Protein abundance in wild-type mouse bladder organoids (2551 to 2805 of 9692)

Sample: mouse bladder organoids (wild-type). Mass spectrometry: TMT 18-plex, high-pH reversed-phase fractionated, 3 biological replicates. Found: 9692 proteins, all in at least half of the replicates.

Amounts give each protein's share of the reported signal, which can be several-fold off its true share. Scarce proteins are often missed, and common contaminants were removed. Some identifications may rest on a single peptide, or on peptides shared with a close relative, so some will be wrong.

| gene | abundance (ppm) |
| --- | --- |
| Klc4 | 72 |
| Pi4ka | 71 |
| Purb | 71 |
| Cth | 71 |
| Myd88 | 71 |
| Acadsb | 71 |
| Hexb | 71 |
| Tp63 | 71 |
| Washc1 | 71 |
| Lgals3bp | 71 |
| Fam136a | 71 |
| Mesd | 71 |
| Pnpla6 | 71 |
| Wdhd1 | 71 |
| Lamp1 | 71 |
| Vrk1 | 71 |
| Ilf2 | 71 |
| Grsf1 | 71 |
| Urod | 71 |
| Gtf2e2 | 71 |
| Ddx52 | 71 |
| 2900026A02Rik | 71 |
| Srprb | 71 |
| Sltm | 71 |
| Pgap1 | 70 |
| Vps28 | 70 |
| Fam83g | 70 |
| Eps8 | 70 |
| Patl1 | 70 |
| Anapc5 | 70 |
| Spart | 70 |
| Stx5 | 70 |
| Dnajb12 | 70 |
| Vps25 | 70 |
| Vangl1 | 70 |
| Pawr | 70 |
| Xrcc1 | 70 |
| Sdad1 | 70 |
| Tnpo3 | 70 |
| Hacd3 | 70 |
| Glb1 | 70 |
| Gclc | 70 |
| Trir | 70 |
| Dyrk1a | 70 |
| Atp8b1 | 70 |
| Itch | 70 |
| Reep3 | 69 |
| Parp4 | 69 |
| Pdhx | 69 |
| Qdpr | 69 |
| Pbdc1 | 69 |
| Rps27 | 69 |
| Vamp7 | 69 |
| Vps50 | 69 |
| Pfdn4 | 69 |
| Bax | 69 |
| Magt1 | 69 |
| Synj1 | 69 |
| Nectin2 | 69 |
| Exosc9 | 69 |
| Phax | 69 |
| Sipa1l3 | 69 |
| Mfn1 | 69 |
| Bak1 | 68 |
| Paox | 68 |
| Smc6 | 68 |
| Exosc2 | 68 |
| Ivd | 68 |
| RtcA | 68 |
| Coq9 | 68 |
| Blvrb | 68 |
| Cops6 | 68 |
| U2af1 | 68 |
| Tle3 | 68 |
| Tpx2 | 68 |
| Fth1 | 68 |
| Slc4a1ap | 68 |
| Gfm2 | 68 |
| Hypk | 68 |
| Ndufs4 | 68 |
| Top2a | 68 |
| Dcaf8 | 68 |
| Mta3 | 68 |
| Ndufa5 | 68 |
| Acad8 | 68 |
| Ufsp2 | 68 |
| Pspc1 | 68 |
| Dnajc1 | 68 |
| Mrpl17 | 68 |
| Rabgef1 | 68 |
| Mrpl19 | 68 |
| Cfdp1 | 68 |
| Rnf113a2 | 67 |
| Rragc | 67 |
| Zbtb7a | 67 |
| Riox2 | 67 |
| Irf2bp2 | 67 |
| Ece1 | 67 |
| Parg | 67 |
| Impdh1 | 67 |
| Stk38 | 67 |
| Atad1 | 67 |
| Smarcal1 | 67 |
| Arl8a | 67 |
| Hmmr | 67 |
| Pgm3 | 67 |
| H2-D1 | 67 |
| Pi4k2a | 67 |
| Vps11 | 67 |
| Fhl3 | 67 |
| Smad4 | 67 |
| Chmp3 | 67 |
| Cemip2 | 67 |
| Rufy1 | 67 |
| Itsn1 | 67 |
| Vps35l | 67 |
| Gnpda1 | 67 |
| Snrpb | 67 |
| Uqcrq | 67 |
| Trmt61a | 67 |
| Ccdc186 | 67 |
| Tbc1d10a | 67 |
| Ppp2r5c | 66 |
| Mrpl45 | 66 |
| Mcmbp | 66 |
| Rbbp5 | 66 |
| Rptor | 66 |
| Cpe | 66 |
| Homer3 | 66 |
| Thbs1 | 66 |
| Grb2 | 66 |
| Ppan | 66 |
| Dcakd | 66 |
| Psmd10 | 66 |
| Atp6v0d1 | 66 |
| Anapc7 | 66 |
| Jmjd1c | 66 |
| Polr1b | 66 |
| Hist1h2bp | 66 |
| Parp14 | 66 |
| Msi2 | 66 |
| Babam1 | 66 |
| Ddx47 | 66 |
| Ppp6c | 66 |
| Cyb5r1 | 66 |
| Mapk9 | 66 |
| Gnl2 | 66 |
| Rapgef6 | 66 |
| Galnt1 | 66 |
| Tmem63a | 66 |
| Tmem33 | 66 |
| Smtn | 66 |
| Tfe3 | 66 |
| Mrpl22 | 66 |
| Hectd4 | 65 |
| Spryd4 | 65 |
| Scd2 | 65 |
| Tubgcp3 | 65 |
| Syap1 | 65 |
| Smarcad1 | 65 |
| Vps51 | 65 |
| Ndufv2 | 65 |
| Ap2s1 | 65 |
| Dap3 | 65 |
| Spast | 65 |
| Iqgap3 | 65 |
| Dcaf1 | 65 |
| Carnmt1 | 65 |
| Nelfa | 65 |
| Fech | 65 |
| Mccc2 | 65 |
| Cetn2 | 65 |
| Gga1 | 65 |
| Znf830 | 65 |
| Tnpo2 | 65 |
| Col7a1 | 65 |
| Dpp8 | 65 |
| Gtf3c3 | 65 |
| Psmd9 | 65 |
| Pes1 | 65 |
| Ston2 | 65 |
| Pik3c3 | 65 |
| Kif3a | 65 |
| Trp53bp1 | 64 |
| Atxn3 | 64 |
| Cic | 64 |
| Mettl13 | 64 |
| Plekha6 | 64 |
| Ndufa6 | 64 |
| Cdk2 | 64 |
| Stam | 64 |
| Rexo4 | 64 |
| Tiprl | 64 |
| Ilkap | 64 |
| Babam2 | 64 |
| Bcas2 | 64 |
| Lyn | 64 |
| Kidins220 | 64 |
| Ttf2 | 64 |
| Uri1 | 64 |
| Yap1 | 64 |
| Otud7b | 64 |
| Fnbp4 | 64 |
| Bag2 | 64 |
| Nudt2 | 64 |
| Rfc5 | 64 |
| Ythdc2 | 64 |
| Msmo1 | 64 |
| Arap1 | 64 |
| Pola2 | 64 |
| Efhd2 | 64 |
| Rab1b | 64 |
| Utp25 | 64 |
| Cc2d1a | 64 |
| Sos1 | 63 |
| Aff4 | 63 |
| Ddx31 | 63 |
| Epn3 | 63 |
| Trappc11 | 63 |
| Arhgap27 | 63 |
| Cog1 | 63 |
| Slc7a1 | 63 |
| Scamp1 | 63 |
| Kmt2d | 63 |
| Mrps35 | 63 |
| Aamp | 63 |
| Ccdc88c | 63 |
| Ehbp1 | 63 |
| Scamp3 | 63 |
| Metap2 | 63 |
| Bcam | 63 |
| Sfswap | 63 |
| Rab21 | 63 |
| Ybx3 | 63 |
| Nf2 | 63 |
| Sf3a2 | 63 |
| Pggt1b | 63 |
| Agfg1 | 63 |
| Csk | 63 |
| Cdc27 | 63 |
| Gstt3 | 63 |
| Banf1 | 63 |
| Arhgap10 | 63 |
| Os9 | 63 |
| Dhrs7b | 63 |
| Btf3l4 | 63 |
| Isoc1 | 63 |
| Chm | 63 |
| Gnl3l | 63 |
| Srsf7 | 63 |
| Ctdp1 | 63 |
| Rprd1b | 63 |
| Dhrs7 | 63 |
| Senp1 | 63 |
| Fam91a1 | 62 |